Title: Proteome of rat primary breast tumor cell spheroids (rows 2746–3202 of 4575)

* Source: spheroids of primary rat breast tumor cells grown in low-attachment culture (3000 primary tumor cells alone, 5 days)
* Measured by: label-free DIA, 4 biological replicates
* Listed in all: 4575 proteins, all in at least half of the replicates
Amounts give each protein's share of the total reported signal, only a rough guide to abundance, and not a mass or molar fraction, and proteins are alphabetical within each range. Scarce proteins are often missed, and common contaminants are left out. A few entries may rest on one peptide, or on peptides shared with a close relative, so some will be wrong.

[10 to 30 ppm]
symbol	name
Aak1	AP2-associated protein kinase 1
Aamp	Angio-associated, migratory cell protein
Abcc1	Multidrug resistance-associated protein 1
Abhd5	1-acylglycerol-3-phosphate O-acyltransferase ABHD5
Adam10	Disintegrin and metalloproteinase domain-containing protein 10
Add1	Alpha-adducin
Ado	2-aminoethanethiol dioxygenase
Afap1	Actin filament-associated protein 1
Agpat2	1-acyl-sn-glycerol-3-phosphate acyltransferase
Aida	Axin interactor, dorsalization associated
Akap1	A-kinase anchor protein 1, mitochondrial
Akt1s1	AKT1 substrate 1
Amdhd2	N-acetylglucosamine-6-phosphate deacetylase
Angptl3	Angiopoietin-like 3
Ankh	Mineralization regulator ANKH
Apaf1	Apoptotic protease-activating factor 1
App	Amyloid-beta precursor protein
Arfgef2	Brefeldin A-inhibited guanine nucleotide-exchange protein 2
Arfrp1	ADP-ribosylation factor-related protein 1
Arhgef12	Rho guanine nucleotide exchange factor 12
Arln	Sarcoplasmic/endoplasmic reticulum calcium ATPase regulator ARLN
Armt1	Damage-control phosphatase ARMT1
Arpc5l	Actin-related protein 2/3 complex subunit 5-like protein
Arpin	Arpin
Arrb1	Beta-arrestin-1
Atg3	Ubiquitin-like-conjugating enzyme ATG3
Atxn2	Ataxin 2
Babam1	BRISC and BRCA1-A complex member 1
Bag2	BAG cochaperone 2
Bcam	Basal cell adhesion molecule
Bcas2	Pre-mRNA-splicing factor SPF27
Bccip	BRCA2 and CDKN1A interacting protein
Bcl2l1	Bcl-2-like protein 1
Bet1	BET1 homolog
Bicd2	BICD cargo adaptor 2
Bltp3b	UHRF1 binding protein 1-like
Borcs7	BLOC-1-related complex subunit 7
Brk1	BRICK1 subunit of SCAR/WAVE actin nucleating complex
Cant1	Soluble calcium-activated nucleotidase 1
Cbl	E3 ubiquitin-protein ligase CBL
Ccdc124	Coiled-coil domain containing 124
Ccdc134	Coiled-coil domain-containing protein 134
Ccl2	C-C motif chemokine 2
Ccn3	CCN family member 3
Ccnd1	G1/S-specific cyclin-D1
Cdk6	Cyclin-dependent kinase 6
Cdkn2b	Cyclin-dependent kinase 4 inhibitor B
Cert1	Ceramide transfer protein
Cfdp1	Craniofacial development protein 1
Cggbp1	CGG triplet repeat binding protein 1
Chid1	Chitinase domain-containing protein 1
Chm	Rab proteins geranylgeranyltransferase component A 1
Chmp6	Charged multivesicular body protein 6
Chrac1	Chromatin accessibility complex subunit 1
Chst11	Carbohydrate sulfotransferase 11
Ciao1	Probable cytosolic iron-sulfur protein assembly protein CIAO1
Cirbp	Cold-inducible RNA-binding protein
Clcc1	Chloride channel CLIC-like protein 1
Clcn7	H(+)/Cl(-) exchange transporter 7
Clpb	Mitochondrial disaggregase
Cmc4	Uncharacterized protein
Cnot2	CCR4-NOT transcription complex, subunit 2
Cnot9	CCR4-NOT transcription complex subunit 9
Coa6	Cytochrome c oxidase assembly factor 6
Cog2	Conserved oligomeric Golgi complex subunit 2
Col2a1	Collagen alpha-1(II) chain
Copg2	Coatomer subunit gamma-2
Coq3	Ubiquinone biosynthesis O-methyltransferase, mitochondrial
Coro7	Coronin-7
Cox15	Cytochrome c oxidase assembly homolog COX15
Cox7a2l	Cytochrome c oxidase subunit 7A2 like
Cpn1	Carboxypeptidase N catalytic chain
Cpsf6	Cleavage and polyadenylation specificity factor subunit 6
Ctsf	Cathepsin F
Cttnbp2nl	CTTNBP2 N-terminal like
Cwf19l1	CWF19 like cell cycle control factor 1
Cyb561d2	Transmembrane reductase CYB561D2
Cybrd1/Cyb561a3	Plasma membrane ascorbate-dependent reductase CYBRD1
Dap3	Death associated protein 3
Dcx	Neuronal migration protein doublecortin
Dek	Protein DEK
Dennd4c	DENN domain containing 4C
Derl1	Derlin
Des	Desmin
Dguok	Deoxyguanosine kinase
Dhrs4	Dehydrogenase/reductase SDR family member 4
Dlgap4	Disks large-associated protein 4
Dnajc9	DnaJ heat shock protein family (Hsp40) member C9
Dpagt1	UDP-N-acetylglucosamine--dolichyl-phosphate N-acetylglucosaminephosphotransferase
Dpy19l1	Protein C-mannosyl-transferase DPY19L1
Drap1	Dr1-associated corepressor
Dynlt1	Dynein light chain Tctex-type 1
Echdc2	Enoyl CoA hydratase domain containing 2
Ecsit	Evolutionarily conserved signaling intermediate in Toll pathway, mitochondrial
Edem3	alpha-1,2-Mannosidase
Eef1akmt1	EEF1A lysine methyltransferase 1
Efemp1	EGF-containing fibulin-like extracellular matrix protein 1
Eftud2	116 kDa U5 small nuclear ribonucleoprotein component
Egln1	Egl nine homolog 1
Eif4g3	Eukaryotic translation initiation factor 4 gamma, 3
Eipr1	EARP and GARP complex-interacting protein 1
Elmo2	Engulfment and cell motility 2
Elovl5	Very long chain fatty acid elongase 5
Emp3	Epithelial membrane protein 3
ENSRNOG00000068086	Ribosomal protein L11 C-terminal domain-containing protein
Eogt	EGF domain-specific O-linked N-acetylglucosamine transferase
Epn1	Epsin-1
Eps15	Epidermal growth factor receptor pathway substrate 15
Ergic2	Endoplasmic reticulum-Golgi intermediate compartment protein
Erlec1	Endoplasmic reticulum lectin
Ermp1	Endoplasmic reticulum metallopeptidase 1
Exoc2	Exocyst complex component 2
Faf1	FAS-associated factor 1
Fahd1	Oxaloacetate tautomerase FAHD1, mitochondrial
Fam91a1	Fam91a1 protein
Fcho2	F-BAR domain only protein 2
Fdx2	Ferredoxin 2
Fhod1	Formin homology 2 domain containing 1
Fkbp14	peptidylprolyl isomerase
Fkbp15	peptidylprolyl isomerase
Fmr1	Fragile X messenger ribonucleoprotein 1
Fnbp1	Formin-binding protein 1
Fndc3a	Fibronectin type III domain containing 3a
Fntb	Protein farnesyltransferase subunit beta
Fosl2	Fos-related antigen 2
Gabpa	GA binding protein transcription factor subunit alpha
Gak	Cyclin-G-associated kinase
Galnt1	Polypeptide N-acetylgalactosaminyltransferase 1
Gapvd1	GTPase activating protein and VPS9 domains 1
Gatd1	Glutamine amidotransferase like class 1 domain containing 1
Gbf1	Golgi brefeldin A resistant guanine nucleotide exchange factor 1
Gdpd1	Lysophospholipase D GDPD1
Gfm2	Ribosome-releasing factor 2, mitochondrial
Gfod1	Glucose-fructose oxidoreductase domain containing 1
Ggct	Gamma-glutamyl cyclotransferase
Gkap1	G kinase-anchoring protein 1
Glrx5	Glutaredoxin 5
Glt8d1	Glycosyltransferase 8 domain-containing protein 1
Glul	Glutamine synthetase
Gnpda2	Glucosamine-6-phosphate isomerase
Golga5	Golgin subfamily A member 5
Golm2	Golgi membrane protein 2
Gphn	Gephyrin
Gprin3	GPRIN family member 3
Gsdma	Gasdermin A
Gsk3a	Glycogen synthase kinase-3 alpha
Gsta4	Glutathione S-transferase alpha-4
Gtf2a1	Transcription initiation factor IIA subunit 1
Gtf2a2	Transcription initiation factor IIA subunit 2
Gtf2e1	General transcription factor IIE subunit 1
Gtf2f2	General transcription factor IIF subunit 2
Gtpbp1	GTP-binding protein 1
H1-0	Histone H1.0
Hagh	Hydroxyacylglutathione hydrolase, mitochondrial
Hat1	Histone acetyltransferase type B catalytic subunit
Hbs1l	HBS1-like protein
Hddc2	5'-deoxynucleotidase HDDC2
Hgfac	HGF activator
Hibch	3-hydroxyisobutyryl-CoA hydrolase, mitochondrial
Hikeshi	Protein Hikeshi
Hint3	Adenosine 5'-monophosphoramidase HINT3
Hip1	Huntingtin interacting protein 1
Hmgn3	High mobility group nucleosome-binding domain-containing protein 3
Hnrnpdl	Heterogeneous nuclear ribonucleoprotein D-like
Hnrnpul2	Heterogeneous nuclear ribonucleoprotein U-like 2
Homer3	Homer protein homolog 3
Hsd17b7	3-keto-steroid reductase/17-beta-hydroxysteroid dehydrogenase 7
Hsdl1	Inactive hydroxysteroid dehydrogenase-like protein 1
Hspb6	Heat shock protein beta-6
Hspbp1	Hsp70-binding protein 1
Htatsf1	HIV-1 Tat specific factor 1
Huwe1	E3 ubiquitin-protein ligase HUWE1
Idi1	Isopentenyl-diphosphate Delta-isomerase 1
Ifitm2	Interferon induced transmembrane protein 2
Igbp1	Immunoglobulin-binding protein 1
Igfals	Insulin-like growth factor-binding protein complex acid labile subunit
Igfbp2	Insulin-like growth factor-binding protein 2
Ikbkg	NF-kappa-B essential modulator
Il1rap	Interleukin-1 receptor accessory protein
Ireb2	Iron-responsive element-binding protein 2
Isca1	Iron-sulfur cluster assembly 1 homolog, mitochondrial
Itga2	Integrin subunit alpha 2
Kcmf1	E3 ubiquitin-protein ligase KCMF1
Kiaa2013	Similar to RIKEN cDNA 2510039O18
Klhl22	Kelch-like protein 22
Kpna1	Importin subunit alpha-5
Kras	GTPase KRas
Krt19	Keratin, type I cytoskeletal 19
L3hypdh	trans-L-3-hydroxyproline dehydratase
Lactb2	Endoribonuclease LACTB2
Lama4	Laminin subunit alpha 4
Lancl1	Glutathione S-transferase LANCL1
Larp4	La ribonucleoprotein 4
Larp7	La-related protein 7
Lcmt1	Leucine carboxyl methyltransferase 1
Letmd1	LETM1 domain containing 1
LOC100361934	NADH dehydrogenase [ubiquinone] 1 beta subcomplex subunit 4
LOC102549852	Ferritin light chain 1-like
LOC108351606	Apolipoprotein L 7a like 1
LOC500959	Triosephosphate isomerase
LOC690000	Similar to CG3740-PA
Lpcat1	Lysophosphatidylcholine acyltransferase 1
Lpgat1	Lysophosphatidylglycerol acyltransferase 1
Lsm14a	LSM14A mRNA processing body assembly factor
Luc7l	LUC7-like
Lyrm4	LYR motif containing 4
Lyrm7	Complex III assembly factor LYRM7
Map2k3	Mitogen activated protein kinase kinase 3
Map4k4	Mitogen-activated protein kinase kinase kinase kinase 4
Mapre3	Microtubule-associated protein RP/EB family member 3
Marchf5	Membrane associated ring-CH-type finger 5
Matr3	Matrin-3
Mccc2	Methylcrotonoyl-CoA carboxylase beta chain, mitochondrial
Mcub	Calcium uniporter regulatory subunit MCUb
Mest	Mesoderm-specific transcript homolog protein
Mgarp	Mitochondria-localized glutamic acid-rich protein
Mindy1	Ubiquitin carboxyl-terminal hydrolase MINDY-1
Mmd	Monocyte to macrophage differentiation factor
Mme	Neprilysin
Mrpl14	Large ribosomal subunit protein uL14m
Mrpl16	Large ribosomal subunit protein uL16m
Mrpl3	Large ribosomal subunit protein uL3m
Mrpl37	Large ribosomal subunit protein mL37
Mrpl39	Mitochondrial ribosomal protein L39
Mrpl43	Mitochondrial ribosomal protein L43
Mrpl49	39S ribosomal protein L49, mitochondrial
Mrps14	Mitochondrial ribosomal protein S14
Mrps17	Mitochondrial ribosomal protein S17
Mrps2	Mitochondrial ribosomal protein S2
Mrps28	Mitochondrial ribosomal protein S28
Msmo1	Methylsterol monooxygenase 1
Mt-nd4	NADH-ubiquinone oxidoreductase chain 4
Mt-nd5	NADH-ubiquinone oxidoreductase chain 5
Mtfr1l	Mitochondrial fission regulator 1-like
Mtor	Serine/threonine-protein kinase mTOR
Mxra8	Matrix remodeling-associated protein 8
Nadk2	NAD kinase 2, mitochondrial
Nat2	Arylamine N-acetyltransferase 2
Ncbp2	Nuclear cap-binding protein subunit 2
Nck1	Cytoplasmic protein
Ncs1	Neuronal calcium sensor 1
Ndrg2	Protein NDRG2
Ndrg3	Protein NDRG3
Ndufa11	NADH dehydrogenase [ubiquinone] 1 alpha subcomplex subunit 11
Ndufa9	NADH dehydrogenase [ubiquinone] 1 alpha subcomplex subunit 9, mitochondrial
Ndufaf1	Complex I intermediate-associated protein 30, mitochondrial
Ndufaf4	NADH dehydrogenase [ubiquinone] 1 alpha subcomplex assembly factor 4
Ndufaf5	Arginine-hydroxylase NDUFAF5, mitochondrial
Ndufs5	NADH dehydrogenase [ubiquinone] iron-sulfur protein 5
Ndufs8	NADH dehydrogenase [ubiquinone] iron-sulfur protein 8, mitochondrial
Necap2	Adaptin ear-binding coat-associated protein 2
Nol9	Nucleolar protein 9
Nop58	Nucleolar protein 58
Nos2	Nitric oxide synthase, inducible
Nosip	Nitric oxide synthase-interacting protein
Notch2	Neurogenic locus notch homolog protein 2
Npm3	Nucleophosmin/nucleoplasmin, 3
Nt5c3a	5'-nucleotidase
Nudcd3	NudC domain containing 3
Nudt14	Nudix hydrolase 14
Numb	Protein numb homolog
Nup214	Nucleoporin 214
Nup43	LOC683983 protein
Nup50	Nuclear pore complex protein Nup50
Nup54	Nuclear pore complex protein Nup54
Nup62	Nuclear pore glycoprotein p62
Oaf	Out at first protein homolog
Ociad2	OCIA domain containing 2
Odr4	Protein odr-4 homolog
Osbpl9	Oxysterol-binding protein
Osgep	tRNA N6-adenosine threonylcarbamoyltransferase
Ostm1	Osteoclastogenesis associated transmembrane protein 1
Otud6b	ubiquitinyl hydrolase 1
Oxnad1	Oxidoreductase NAD-binding domain containing 1
P3h4	Endoplasmic reticulum protein SC65
Pacsin3	Protein kinase C and casein kinase substrate in neurons 3
Pccb	Propionyl-CoA carboxylase beta chain, mitochondrial
Pcid2	PCI domain-containing protein 2
Pde4d	3',5'-cyclic-AMP phosphodiesterase 4D
Pdk1	[Pyruvate dehydrogenase (acetyl-transferring)] kinase isozyme 1, mitochondrial
Pds5a	Sister chromatid cohesion protein PDS5 homolog A
Pecr	Peroxisomal trans-2-enoyl-CoA reductase
Pex11b	Peroxisomal biogenesis factor 11 beta
Pex14	Peroxisomal membrane protein PEX14
Pex19	Peroxisomal biogenesis factor 19
Pfn3	Profilin-3
Pgs1	CDP-diacylglycerol--glycerol-3-phosphate 3-phosphatidyltransferase
Phlda1	Pleckstrin homology-like domain family A member 1
Pih1d1	PIH1 domain-containing protein 1
Pip4k2a	Phosphatidylinositol 5-phosphate 4-kinase type-2 alpha
Plekho2	Pleckstrin homology domain containing O2
Plpbp	Pyridoxal phosphate homeostasis protein
Pmvk	Phosphomevalonate kinase
Pnpla6	Patatin-like phospholipase domain containing 6
Poldip3	DNA polymerase delta interacting protein 3
Polr2h	DNA-directed RNA polymerases I, II, and III subunit RPABC3
Pomp	Proteasome maturation protein
Ppox	Amine oxidase
Ppp2r1b	Serine/threonine-protein phosphatase 2A 65 kDa regulatory subunit A beta isoform
Ppp2r5c	Serine/threonine-protein phosphatase 2A 56 kDa regulatory subunit
Ppp2r5e	Serine/threonine-protein phosphatase 2A 56 kDa regulatory subunit
Ppp3cb	Serine/threonine-protein phosphatase 2B catalytic subunit beta isoform
Ppp4r1	Serine/threonine-protein phosphatase 4 regulatory subunit 1
Ppp4r3a	Protein phosphatase 4, regulatory subunit 3A
Prcp	Prolylcarboxypeptidase
Prkca	Protein kinase C alpha type
Prkcd	Protein kinase C delta type
Prpsap2	Phosphoribosyl pyrophosphate synthase-associated protein 2
Prrc2a	Protein PRRC2A
Psip1	PC4 and SFRS1-interacting protein
Psmd10	26S proteasome non-ATPase regulatory subunit 10
Psme4	Proteasome activator subunit 4
Ptcd3	Pentatricopeptide repeat domain 3
Pter	N-acetyltaurine hydrolase
Ptgr3	Zinc binding alcohol dehydrogenase, domain containing 2
Ptk7	Protein tyrosine kinase 7
Ptpn2	Tyrosine-protein phosphatase non-receptor type 2
Ptrhd1	aminoacyl-tRNA hydrolase
Pus7	Pseudouridine synthase 7
Pycard	PYD and CARD domain containing
Qki	KH domain-containing RNA-binding protein QKI
Rab12	Ras-related protein Rab-12
Rab24	Max dimerization protein 3
Rab34	Ras-related protein Rab-34
Rabep2	Rab GTPase-binding effector protein 2
Ranbp2	RAN binding protein 2
Rbm39	RNA binding motif protein 39
Rbms1	RNA-binding motif, single-stranded-interacting protein 1
Reep3	Receptor expression-enhancing protein
Rhot2	Mitochondrial Rho GTPase 2
Rig1	RNA helicase
Ripor1	Rho family-interacting cell polarization regulator 1
Rmdn2	Regulator of microtubule dynamics protein 2
Rpa3	Replication protein A3
Rpap3	RNA polymerase II-associated protein 3
Sacs	Sacsin molecular chaperone
Safb	Scaffold attachment factor B1
Samhd1	Deoxynucleoside triphosphate triphosphohydrolase SAMHD1
Scamp4	Secretory carrier-associated membrane protein 4
Sdc2	Syndecan-2
Sdc4	Syndecan-4
Sdhd	Succinate dehydrogenase [ubiquinone] cytochrome b small subunit, mitochondrial
Sec61a2	SEC61 translocon subunit alpha 2
Selenbp1	Methanethiol oxidase
Selenoi	Selenoprotein I
Selenoo	Selenoprotein O
Septin6	Septin
Sf3a3	Splicing factor 3a, subunit 3
Sf3b4	Splicing factor 3B subunit 4
Sf3b5	Splicing factor 3B subunit 5
Sfpq	Splicing factor proline and glutamine rich
Sgpp1	Sphingosine-1-phosphate phosphatase 1
Sgsh	N-sulfoglucosamine sulfohydrolase
Sh3glb2	Endophilin-B2
Sirt2	NAD-dependent protein deacetylase sirtuin-2
Sirt5	NAD-dependent protein deacylase sirtuin-5, mitochondrial
Slain2	SLAIN motif family, member 2
Slc11a2	Natural resistance-associated macrophage protein 2
Slc12a4	Solute carrier family 12 member 4
Slc23a2	Solute carrier family 23 member 2
Slc30a9	Proton-coupled zinc antiporter SLC30A9, mitochondrial
Slc35a1	Solute carrier family 35 member A1
Slc35b2	Solute carrier family 35 member B2
Slc35f6	Solute carrier family 35 member F6
Slc39a1	Slc39a1 protein
Slc4a2	Anion exchange protein 2
Slc4a7	Sodium bicarbonate cotransporter 3
Smad1	Mothers against decapentaplegic homolog 1
Smad2	Mothers against decapentaplegic homolog 2
Smarca2	SWI/SNF related, matrix associated, actin dependent regulator of chromatin, subfamily a, member 2
Smpd1	Sphingomyelin phosphodiesterase
Smyd3	SET and MYND domain containing 3
Snap23	Synaptosomal-associated protein 23
Sphk2	Sphingosine kinase 2
Sptbn1	Spectrin beta chain
Sptlc2	Serine palmitoyltransferase 2
Srsf6	Serine/arginine-rich splicing factor 6
Ssna1	SS nuclear autoantigen 1
Stard3nl	STARD3 N-terminal like
Stk10	Serine/threonine-protein kinase 10
Stk38	Serine/threonine kinase 38
Stk38l	Serine/threonine kinase 38 like
Stx18	Syntaxin-18
Stx4	Syntaxin-4
Stx5	Syntaxin-5
Surf2	Surfeit 2
Synpo	Synaptopodin
Tbc1d13	TBC1 domain family, member 13
Tbc1d23	TBC1 domain family member 23
Tbcc	Tubulin folding cofactor C
Tbcd	Tubulin-specific chaperone D
Tbce	Tubulin-specific chaperone E
Tbrg4	FAST kinase domain-containing protein 4
Tex11	Protein ZIP4 homolog
Tfcp2	Transcription factor CP2
Tgfbr2	TGF-beta receptor type-2
Tgm2	Protein-glutamine gamma-glutamyltransferase 2
Thumpd1	THUMP domain containing 1
Timm17b	Translocase of inner mitochondrial membrane 17b
Timm23	Mitochondrial import inner membrane translocase subunit Tim23
Timp1	Metalloproteinase inhibitor 1
Tm9sf1	Transmembrane 9 superfamily member 1
Tmem126a	Transmembrane protein 126A
Tmem192	Transmembrane protein 192
Tmf1	TATA element modulatory factor 1
Tmlhe	Trimethyllysine dioxygenase, mitochondrial
Tpbg	Trophoblast glycoprotein
Tpmt	Thiopurine S-methyltransferase
Tprkb	EKC/KEOPS complex subunit Tprkb
Trabd	TraB domain containing
Trappc4	Trafficking protein particle complex subunit 4
Trim3	Tripartite motif-containing protein 3
Trmt61a	tRNA (adenine(58)-N(1))-methyltransferase catalytic subunit TRMT61A
Ttc38	Tetratricopeptide repeat protein 38
Ttc7a	Tetratricopeptide repeat domain 7A
Tubal3	Tubulin alpha chain
Txndc9	Thioredoxin domain-containing protein 9
Ube2a	Ubiquitin-conjugating enzyme E2A
Ube3c	HECT-type E3 ubiquitin transferase
Ube4a	Ubiquitin conjugation factor E4 A
Ube4b	Ubiquitin conjugation factor E4
Ubfd1	Ubiquitin family domain containing 1
Ublcp1	Ubiquitin-like domain-containing CTD phosphatase 1
Uck2	Uridine-cytidine kinase 2
Uckl1	Uridine-cytidine kinase
Ugt2b1/Ugt2b7	UDP-glucuronosyltransferase 2B1
Uqcc1	Ubiquinol-cytochrome c reductase complex assembly factor 1
Uqcc2	Ubiquinol-cytochrome-c reductase complex assembly factor 2
Uqcr10	Complex III subunit 9
Use1	Vesicle transport protein USE1
Usp19	Ubiquitin carboxyl-terminal hydrolase 19
Usp4	Ubiquitin carboxyl-terminal hydrolase 4
Vcpip1	Deubiquitinating protein VCPIP1
Vkorc1l1	Vitamin K epoxide reductase complex subunit 1-like protein 1
Vps13c	Vacuolar protein sorting 13 homolog C
Vps16	Vacuolar protein sorting-associated protein 16 homolog
Vps33a	Vacuolar protein sorting-associated protein 33A
Vps39	VPS39 subunit of HOPS complex
Vps41	Vacuolar protein sorting-associated protein 41 homolog
Vps52	Vacuolar protein sorting-associated protein 52 homolog
Washc2	WASH complex subunit 2
Washc3	WASH complex subunit 3
Wasl	Actin nucleation-promoting factor WASL
Wdr11	WD repeat domain 11
Wdr12	Ribosome biogenesis protein WDR12
Wdr4	tRNA (guanine-N(7)-)-methyltransferase non-catalytic subunit WDR4
Wdr41	WD repeat domain 41
Wdr6	tRNA (34-2'-O)-methyltransferase regulator WDR6
Wdr91	WD repeat-containing protein 91
Xpnpep3	Xaa-Pro aminopeptidase 3
Xpo7	Exportin 7
Xpot	Exportin-T
Xrcc5	X-ray repair cross-complementing protein 5
Xrcc6	X-ray repair cross complementing 6
Zc3hav1	Zinc finger CCCH-type antiviral protein 1
Zfp330	Zinc finger protein 330
Zfyve16	Zinc finger FYVE-type containing 16